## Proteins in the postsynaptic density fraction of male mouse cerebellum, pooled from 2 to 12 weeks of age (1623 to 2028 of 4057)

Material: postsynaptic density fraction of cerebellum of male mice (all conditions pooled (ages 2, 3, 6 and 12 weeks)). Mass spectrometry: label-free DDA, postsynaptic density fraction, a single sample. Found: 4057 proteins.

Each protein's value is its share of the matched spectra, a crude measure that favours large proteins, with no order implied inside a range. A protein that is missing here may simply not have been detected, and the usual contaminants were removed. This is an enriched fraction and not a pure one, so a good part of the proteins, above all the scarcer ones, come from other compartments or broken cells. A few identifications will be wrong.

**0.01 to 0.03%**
id,protein_name
10048462,mitochondrial carnitine/acylcarnitine carrier protein
1016275,retinoblastoma-binding protein mRbAp48
1039727293,saccharopine dehydrogenase-like oxidoreductase isoform X1
1039731188,60S ribosomal protein L29-like isoform X1
1039735923,"phosphatidylinositol 4,5-bisphosphate 5-phosphatase A isoform X1"
1039746878,disks large homolog 5 isoform X1
1039751631,mitochondrial import inner membrane translocase subunit TIM16 isoform X1
1039759174,potassium voltage-gated channel subfamily KQT member 2 isoform X1
1039764197,DENN domain-containing protein 4B isoform X1
1039781739,cadherin-13 isoform X2
1039788270,chromosome transmission fidelity protein 8 homolog isoform X1
1039792938,GRAM domain-containing protein 1B isoform X1
1051238,guanine nucleotide-binding protein
110287968,FACT complex subunit SPT16
110287975,Dolichyl-diphosphooligosaccharide--protein glycosyltransferase subunit STT3B
110625722,optic atrophy 3 protein homolog
113461980,"39S ribosomal protein L41, mitochondrial precursor"
11527222,high mobility group protein B2
116875856,Abelson tyrosine-protein kinase 2 isoform b
119120890,sodium/calcium exchanger 1 isoform A precursor
119352439,tctex-1
11967865,connexin 47
120537484,RAD21 homolog (S. pombe)
124001582,melanoma inhibitory activity protein 3 precursor
124486797,S phase cyclin A-associated protein in the endoplasmic reticulum
124517706,DNA-dependent protein kinase catalytic subunit
1246787,UDP-galactose ceramide galactosyltransferase
125490380,vesicular inhibitory amino acid transporter
12832989,unnamed protein product
12833101,unnamed protein product
12836310,unnamed protein product
12838255,unnamed protein product
12843224,unnamed protein product
12844972,unnamed protein product
12847728,unnamed protein product
12852375,unnamed protein product
12853443,unnamed protein product
12859751,unnamed protein product
13096978,"Poly(A) binding protein, cytoplasmic 4"
13097417,FK506 binding protein 4
13277723,Sparcl1 protein
13384658,"39S ribosomal protein L17, mitochondrial precursor"
13385304,NEDD4-like E3 ubiquitin-protein ligase WWP2
13385384,26S proteasome non-ATPase regulatory subunit 12
13385434,multifunctional protein ADE2
13385560,ubiquinol-cytochrome-c reductase complex assembly factor 2
13385672,solute carrier family 25 member 46
13386010,60S ribosomal protein L22-like 1
13435506,"Family with sequence similarity 98, member A"
13435747,Rho GDP dissociation inhibitor (GDI) alpha
13591860,toll-interacting protein
139394522,glutamate receptor 2 isoform 1 precursor
14193725,protein tyrosine phosphatase non-receptor type substrate I
1438539,sarcoendoplasmic reticulum Ca2+ ATPase SERCA3b
145279206,phosphatidylinositol 4-phosphate 3-kinase C2 domain-containing subunit alpha
146134507,YLP motif-containing protein 1
146149191,SNW domain-containing protein 1
148235701,"28S ribosomal protein S35, mitochondrial"
148666225,"mCG119115, isoform CRA_b, partial"
148667139,"DNA segment, Chr 6, Wayne State University 116, expressed, isoform CRA_d, partial"
148667825,
148667980,"aspartyl aminopeptidase, isoform CRA_b, partial"
148670856,"aldehyde dehydrogenase family 6, subfamily A1, isoform CRA_a, partial"
148671238,"reelin, isoform CRA_a, partial"
148671484,"mCG2822, isoform CRA_b, partial"
148672612,
148674121,"syntrophin, acidic 1, isoform CRA_a, partial"
148674494,nuclear receptor coactivator 5
148675189,"RGM domain family, member A, isoform CRA_b, partial"
148675721,"mitochondrial ribosomal protein L55, isoform CRA_a"
148677957,"expressed sequence AU016693, isoform CRA_c, partial"
148679790,"transcription factor 25 (basic helix-loop-helix), isoform CRA_c, partial"
148682839,"mitofusin 2, isoform CRA_b, partial"
148686413,"hyperpolarization-activated, cyclic nucleotide-gated K+ 1, partial"
148687609,"Bri3 binding protein, isoform CRA_a, partial"
148687862,"mCG7941, isoform CRA_b"
148689397,"plexin B1, isoform CRA_a"
148689471,
148690240,"discs, large (Drosophila) homolog-associated protein 2, isoform CRA_c, partial"
148691314,"ATP-binding cassette, sub-family F (GCN20), member 1, isoform CRA_a"
148691828,"cytoplasmic polyadenylation element binding protein 4, isoform CRA_a"
148692841,
148693194,"DNA methyltransferase (cytosine-5) 1, isoform CRA_c, partial"
148693715,"RIKEN cDNA D130054N24, isoform CRA_f, partial"
148695348,"thioredoxin domain containing 14, isoform CRA_b"
148695918,"actin, alpha, cardiac, partial"
148696569,"5'-3' exoribonuclease 2, isoform CRA_d, partial"
148696857,"splicing factor, arginine/serine-rich 14, isoform CRA_b, partial"
148698161,"regulator of chromosome condensation 1, isoform CRA_c"
148699538,"mCG55384, partial"
148700761,"vacuolar protein sorting 41 (yeast), isoform CRA_c, partial"
148701649,"ubiquinol-cytochrome c reductase, complex III subunit VII, isoform CRA_c, partial"
148702819,"prolyl 4-hydroxylase, beta polypeptide, isoform CRA_b, partial"
148704285,"cerebellin 3 precursor protein, isoform CRA_b, partial"
148704501,"RAB15, member RAS oncogene family, isoform CRA_b, partial"
148705573,janus kinase and microtubule interacting protein 1
148706233,"protease, serine, 15, isoform CRA_b, partial"
148710322,"RIKEN cDNA E130112L23, isoform CRA_b"
148747467,voltage-gated potassium channel subunit beta-1 isoform 1
1491942,F1F0 ATP synthase E subunit
15079335,Small nuclear ribonucleoprotein D3
15808998,cat eye syndrome critical region protein 6 homolog
158937310,coiled-coil domain-containing protein 177
16303309,type II keratin 5
163644296,PH and SEC7 domain-containing protein 3 isoform 3
165972321,LEM domain-containing protein 2
165972349,RING finger and SPRY domain-containing protein 1 precursor
166197675,"rRNA methyltransferase 3, mitochondrial"
166851828,"ATP synthase subunit delta, mitochondrial precursor"
169790905,adhesion G protein-coupled receptor B3 precursor
171460910,U2 snRNP-associated SURP motif-containing protein isoform 1
17863988,DEAD/H box polypeptide 36 protein
187957118,2310014H01Rik protein
190610036,cytoplasmic protein NCK2
19354292,"Arginyl-tRNA synthetase 2, mitochondrial"
194018455,double-stranded RNA-binding protein Staufen homolog 2 isoform 3
19527400,synaptotagmin-12
20306630,Mitochondrial ribosomal protein S28
21312028,"39S ribosomal protein L14, mitochondrial precursor"
21313162,ras-related protein Rab-1B
21314854,transcriptional repressor p66-beta
215490074,histone deacetylase complex subunit SAP18
21644583,GTP-binding protein Di-Ras1
21703091,vaccinia related kinase 3
21703770,myeloid leukemia factor 2
21703984,ubiquitin domain-containing protein 1
219519515,Mdm1 protein
219801747,metabotropic glutamate receptor 5 isoform b precursor
22165347,eukaryotic translation initiation factor 1
223462297,Tankyrase 1 binding protein 1
224809382,actin-related protein 2/3 complex subunit 5
225703070,centromere protein V
226958643,"pyruvate dehydrogenase kinase, isoenzyme 2"
227116345,proteasome subunit beta type-2
23346547,cell adhesion molecule 4 precursor
237649083,pumilio homolog 2 isoform 2
238537882,"Chain A, Crystal Structure Of The Nuclear Export Complex Crm1- Snurportin1-Rangtp"
23943822,calsyntenin-3 precursor
242397481,leucine rich adaptor protein 1
247494171,BTB/POZ domain-containing protein KCTD16
251757447,RNA-binding protein 8A
254281243,ena/VASP-like protein isoform 1
254826790,mitochondrial dicarboxylate carrier
256665243,cleavage and polyadenylation specificity factor subunit 7 isoform 1
26006165,mKIAA0443 protein
26006231,mKIAA0940 protein
26346320,unnamed protein product
26353846,unnamed protein product
26354955,unnamed protein product
2673845,glutathione peroxidase
268370040,neural Wiskott-Aldrich syndrome protein isoform 1
27229192,acyl-CoA-binding domain-containing protein 5 isoform c
27370038,"translation factor Guf1, mitochondrial isoform 1"
27502780,Ssrp1 protein
27734998,"transmembrane protein 11, mitochondrial isoform 1"
282721029,C-terminal-binding protein 2 isoform 1
2832298,pleiotropic regulator 1
283945516,phospholipid phosphatase-related protein type 3 isoform 1
283945600,partner of Y14 and mago isoform 2
28972035,mKIAA0023 protein
28972720,mKIAA1321 protein
29244192,volume-regulated anion channel subunit LRRC8A
29789219,U7 snRNA-associated Sm-like protein LSm11
3004994,G protein-coupled receptor kinase 6
3023934,Histone deacetylase 2
30424792,inactive hydroxysteroid dehydrogenase-like protein 1
30425078,retinol dehydrogenase 13 isoform 1 precursor
31543701,leucine-rich repeat protein SHOC-2
31560653,"ATP-dependent 6-phosphofructokinase, liver type"
31980762,superoxide dismutase
31980998,"acyl-coenzyme A thioesterase 9, mitochondrial isoform 1"
31981830,"cytochrome c oxidase subunit 7A2, mitochondrial precursor"
32402116,choline transporter-like protein variant b
32451598,Zinc finger protein 238
32526603,
327365322,splicing factor U2AF 65 kDa subunit isoform 1
33239415,"peptidyl-tRNA hydrolase 2, mitochondrial isoform a"
33468999,catechol O-methyltransferase domain-containing protein 1
33469051,tubulin polymerization-promoting protein
33859751,ras-related protein Rab-21
341940420,Cytohesin-2
342307101,putative adenosylhomocysteinase 3 isoform 2
37360286,mKIAA1215 protein
37537556,WAS/WASL-interacting protein family member 2
37674218,exocyst complex component 8
37747507,Pnkd protein
38348460,protein THEM6 precursor
390013285,ATP-sensitive inward rectifier potassium channel 12 isoform 1
41152116,leucine-rich repeat-containing protein 47
429484484,peroxisomal acyl-coenzyme A oxidase 1 isoform 2
433437,RNA/DNA-binding protein
46048300,WASH complex subunit strumpellin
46402169,"28S ribosomal protein S26, mitochondrial precursor"
50510331,mKIAA0024 protein
50510447,mKIAA0302 protein
50510657,mKIAA0830 protein
50510949,mKIAA1480 protein
50511119,mKIAA1805 protein
50511207,mKIAA1964 protein
54607016,reticulon-3 isoform 1
56744242,AP-1 complex subunit gamma-1 isoform 1
568905212,"phosphatidylinositol 3,4,5-trisphosphate-dependent Rac exchanger 2 protein isoform X1"
568906183,X-ray repair cross-complementing protein 5 isoform X1
568910514,kinesin-associated protein 3 isoform X1
568913474,endophilin-B2 isoform X1
568915507,minor histocompatibility antigen H13 isoform X2
568915843,"1-phosphatidylinositol 4,5-bisphosphate phosphodiesterase beta-4 isoform X9"
568920383,tumor protein D54 isoform X1
568921685,calsequestrin-2 isoform X1
568933177,dnaJ homolog subfamily B member 6 isoform X1
568934559,sister chromatid cohesion protein PDS5 homolog A isoform X1
568938676,ras-associating and dilute domain-containing protein isoform X1
568939542,coiled-coil domain-containing protein 136 isoform X1
568944846,epsin-1 isoform X1
568949998,"cGMP-dependent 3',5'-cyclic phosphodiesterase isoform X2"
568954143,transforming acidic coiled-coil-containing protein 1 isoform X1
568957049,adhesion G protein-coupled receptor L1 isoform X2
568960216,myotubularin-related protein 2 isoform X2
568966339,double-stranded RNA-specific editase 1 isoform X1
568968173,disco-interacting protein 2 homolog A isoform X1
568969983,merlin isoform X1
568970326,tensin-3 isoform X1
568971862,kinesin-like protein KIF3A isoform X1
568972933,clathrin interactor 1 isoform X1
568973327,"CDGSH iron-sulfur domain-containing protein 3, mitochondrial isoform X1"
568975500,"peptidyl-tRNA hydrolase ICT1, mitochondrial isoform X1"
568977709,diacylglycerol kinase beta isoform X3
568982546,adenylyl cyclase-associated protein 2 isoform X1
568986348,muscleblind-like protein 2 isoform X1
568986796,calcium-activated potassium channel subunit alpha-1 isoform X1
568987032,serine/threonine-protein phosphatase 2B catalytic subunit beta isoform isoform X1
568992684,probable Xaa-Pro aminopeptidase 3 isoform X1
569000463,striatin isoform X1
569003057,calcium/calmodulin-dependent protein kinase type IV isoform X1
569004573,nucleoporin SEH1 isoform X1
569007686,probable global transcription activator SNF2L2 isoform X1
569012144,SH3 domain-containing kinase-binding protein 1 isoform X1
574587355,NADH dehydrogenase subunit 4 (mitochondrion) (mitochondrion)
58037143,transmembrane protein 160
58037257,DDB1- and CUL4-associated factor 7
592743503,phospholipid phosphatase-related protein type 2 isoform 2
60359978,mKIAA4058 protein
60360266,mKIAA4213 protein
60360470,mKIAA4010 protein
60502437,Protein disulfide isomerase associated 6
62471436,Anp32b protein
62990174,protein phosphatase 1 regulatory subunit 29 precursor
63028017,truncated polyprotein
6677877,scrapie-responsive protein 1 precursor
6678053,small nuclear ribonucleoprotein-associated protein B
6679078,nucleoside diphosphate kinase B
6679345,protein kinase C beta type isoform 1
6679647,"endonuclease G, mitochondrial precursor"
6679911,gamma-aminobutyric acid receptor subunit beta-3 isoform a precursor
6680596,importin subunit alpha-4
6680744,sodium/potassium-transporting ATPase subunit beta-3
6681137,acyl-CoA-binding protein isoform 2
6753434,chloride transport protein 6
6753530,alpha-crystallin B chain
6755288,ras-specific guanine nucleotide-releasing factor 1 isoform 1
6755925,ubiquitin-like protein 3 precursor
71042152,"Chain A, Crystal Structure Of Mouse Vps29 Complexed With Mn2+"
71162370,Serine/arginine-rich splicing factor 7
71534070,Dkc1 protein
7305075,ras GTPase-activating protein-binding protein 1
74146742,unnamed protein product
74188197,unnamed protein product
74197965,unnamed protein product
74204320,unnamed protein product
74208192,unnamed protein product
74216624,unnamed protein product
74216905,unnamed protein product
74220435,unnamed protein product
755497128,dynamin-1 isoform X6
755509275,gamma-aminobutyric acid receptor subunit delta isoform X1
755516695,G protein-regulated inducer of neurite outgrowth 3 isoform X1
755521196,bifunctional polynucleotide phosphatase/kinase isoform X5
755534939,protein MON2 homolog isoform X1
755539474,"transcription elongation factor, mitochondrial isoform X1"
755556338,serine/threonine-protein phosphatase 2A 56 kDa regulatory subunit delta isoform isoform X1
75677442,rho GTPase-activating protein 35
75832043,microtubule-associated tumor suppressor candidate 2 homolog
77404294,up-regulated during skeletal muscle growth protein 5
882939105,transcription elongation factor B polypeptide 1 isoform 1
921274049,small conductance calcium-activated potassium channel protein 2 isoform SK2-L
9910302,potassium voltage-gated channel subfamily D member 3 isoform 2 precursor

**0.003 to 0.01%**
id,protein
10185723,Y-box protein 3 long isoform
1039729723,integral membrane protein 2C isoform X1
1039779841,proline-rich transmembrane protein 2 isoform X1
1039792277,neural cell adhesion molecule 1 isoform X15
110625952,"centriole, cilia and spindle-associated protein"
1129118,acyltransferase
1209683,histidyl-tRNA synthetase
123778910,Copine-9
124244037,cyclin-dependent kinase-like 5
124358946,dedicator of cytokinesis protein 5
124487205,protein FAM171A1 isoform 1 precursor
124517709,glutamate decarboxylase 2
126722757,"phosphatidylserine decarboxylase proenzyme, mitochondrial"
12839092,unnamed protein product
12841194,unnamed protein product
12845995,unnamed protein product
12847371,unnamed protein product
12849902,unnamed protein product
12851438,unnamed protein product
12852262,unnamed protein product
12859688,unnamed protein product
13385044,60S ribosomal protein L35
13784943,Tudor domain containing 3
14250196,Nicotinamide nucleotide transhydrogenase
146260280,heterogeneous nuclear ribonucleoprotein A/B isoform 1
148667706,"amyotrophic lateral sclerosis 2 (juvenile) homolog (human), isoform CRA_a, partial"
148670762,"mCG7931, isoform CRA_f, partial"
148671090,"LSM14 homolog A (SCD6, S. cerevisiae), isoform CRA_b, partial"
148671187,"ATP-binding cassette, sub-family B (MDR/TAP), member 8, isoform CRA_a"
148672728,"eukaryotic translation initiation factor 3, subunit 6 interacting protein"
148673963,"mCG13192, isoform CRA_a, partial"
148674574,"mCG20085, isoform CRA_a, partial"
148681171,"lamin B receptor, partial"
148686181,"BR serine/threonine kinase 2, isoform CRA_b"
148700040,"ankyrin 3, epithelial, isoform CRA_e"
148700097,"leucine rich repeat transmembrane neuronal 3, partial"
148705826,"ubiquitin carboxy-terminal hydrolase L1, isoform CRA_b, partial"
148708228,"EF hand domain containing 1, isoform CRA_c, partial"
148710076,"internexin neuronal intermediate filament protein, alpha"
15029810,Mitochondrial ribosomal protein L3
15489222,Eukaryotic translation termination factor 1
157909795,pseudopodium-enriched atypical kinase 1
159163110,"Chain A, Solution Structure Of Coactosin-Like Protein (Cofilin Family) From Mus Musculus"
15928425,"Leucine zipper, putative tumor suppressor 2"
162287223,leucine-rich repeat-containing protein 73
162417988,prosaposin receptor GPR37L1 precursor
17391158,Transmembrane protein 30A
18079341,eukaryotic translation initiation factor 3 subunit H
193290180,Purkinje cell protein 2 isoform 2
19527388,ubiquitin thioesterase OTUB1
21313040,"39S ribosomal protein L53, mitochondrial"
21426823,histone H1.1
21489933,mitogen-activated protein kinase 3
215983062,EH domain-containing protein 3
21619320,"Melanoma antigen, family D, 1"
22095003,splicing factor 3A subunit 3
22165404,acyl-coenzyme A thioesterase 11
224967126,granulins precursor
227116360,mitochondrial inner membrane protease ATP23 homolog isoform 1
227908819,"probable threonine--tRNA ligase 2, cytoplasmic"
238624186,glypican-4 precursor
238776842,inactive dipeptidyl peptidase 10
23956152,"28S ribosomal protein S18b, mitochondrial"
240120077,regulator of G-protein signaling 17 isoform 1
24116279,Mitochondrial ribosomal protein L23
25140581,ER-resident protein ERdj5
254281313,AP-3 complex subunit mu-1
254692892,ADP/ATP translocase 4
2625130,heterogeneous nuclear ribonucleoprotein G
26327115,unnamed protein product
26327761,unnamed protein product
26338402,unnamed protein product
26352049,unnamed protein product
26353100,unnamed protein product
293794,sterol-carrier protein X
29789080,coatomer subunit beta'
30425210,SEC14 domain and spectrin repeat-containing protein 1
308198630,
31560541,synaptogyrin-3
32189378,G-protein-signaling modulator 1 isoform 1
33563294,phosphatidylinositol 5-phosphate 4-kinase type-2 beta
33859823,regulating synaptic membrane exocytosis protein 3
37359882,mKIAA0282 protein
37360580,mKIAA1861 protein
37718993,serine/threonine-protein phosphatase 2A 56 kDa regulatory subunit beta isoform
38614309,"Fkbp15 protein, partial"
38678526,nucleoporin NUP188 homolog
50510729,mKIAA0960 protein
51243034,oxysterol-binding protein-related protein 8 isoform a
51773475,ubiquitin-like protein GDX
530537251,26S proteasome non-ATPase regulatory subunit 4 isoform 1
548960457,la-related protein 4 isoform 5
568912820,"28S ribosomal protein S2, mitochondrial isoform X1"
568913392,calmodulin-regulated spectrin-associated protein 1 isoform X3
568915859,C-Jun-amino-terminal kinase-interacting protein 1 isoform X1
568921800,glycine receptor subunit beta isoform X4
568924855,protein transport protein Sec24B isoform X1
568932053,E3 ubiquitin-protein ligase MIB2 isoform X3
568953373,neuropathy target esterase isoform X1
568976269,RNA-binding protein Musashi homolog 2 isoform X2
568980247,coiled-coil domain-containing protein 85C isoform X1
568991258,"arf-GAP with SH3 domain, ANK repeat and PH domain-containing protein 1 isoform X1"
569000785,rho guanine nucleotide exchange factor 33 isoform X5
569009312,THO complex subunit 2 isoform X1
60360416,mKIAA1536 protein
6678449,thiosulfate sulfurtransferase
6753488,COP9 signalosome complex subunit 3
6754724,26S proteasome non-ATPase regulatory subunit 7
71534081,"Kcnj10 protein, partial"
72384361,glycogen synthase kinase-3 alpha
7305107,protein C10
74181576,unnamed protein product
74184979,unnamed protein product
755509729,"1-phosphatidylinositol 4,5-bisphosphate phosphodiesterase eta-2 isoform X1"
755534236,pericentrin isoform X4
755550818,NADH-cytochrome b5 reductase 3 isoform X1
83649737,F-actin-capping protein subunit beta isoform a
84662783,GDNF family receptor alpha-2 isoform 1 precursor
941355852,redox-regulatory protein FAM213A isoform a
953696984,protein argonaute-1 isoform 1x